Title: F49C12.11, Translation machinery-associated protein 7 homolog, Caenorhabditis elegans

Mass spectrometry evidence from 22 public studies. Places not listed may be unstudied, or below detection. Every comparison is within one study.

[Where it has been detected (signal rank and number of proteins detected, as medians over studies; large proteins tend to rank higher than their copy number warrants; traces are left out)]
• whole body: rank 530 of 5200 (6 studies, 260 to 1000)
• whole organism: rank 680 of 4100 (6 studies, 400 to 1700)
• gonad: rank 540 of 2500 (1 study)
• L4 larva: rank 670 of 3800 (2 studies, 310 to 1000)
• adult worm: rank 560 of 2100 (1 study)
• whole worm: rank 490 of 1400 (1 study)
• whole animal: rank 1100 of 4700 (4 studies, 960 to 1200)
• intestine: rank 910 of 2100 (1 study)
• larva: rank 1600 of 3300 (1 study)
• embryo: rank 1300 of 1900 (1 study)
• dauer larva: rank 2000 of 3100 (1 study)

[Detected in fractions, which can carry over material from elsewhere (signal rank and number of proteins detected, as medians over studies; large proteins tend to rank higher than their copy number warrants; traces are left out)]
• L4 larva, mitochondria: rank 840 of 5900 (1 study)

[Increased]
• adult day 10 vs adult day 5 [single whole adult Caenorhabditis elegans worms]: 1.5x (n=10)

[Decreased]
• adult day 5 vs adult day 1 [single whole adult Caenorhabditis elegans worms]: 1.5x (n=11)
• day 15 vs day 1 of adulthood, wild type [whole adult C. elegans worms]: 2.4x (n=4)

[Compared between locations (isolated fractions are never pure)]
• gonad vs intestine, single-worm tissue [Caenorhabditis elegans]: 2.1x higher (n=6)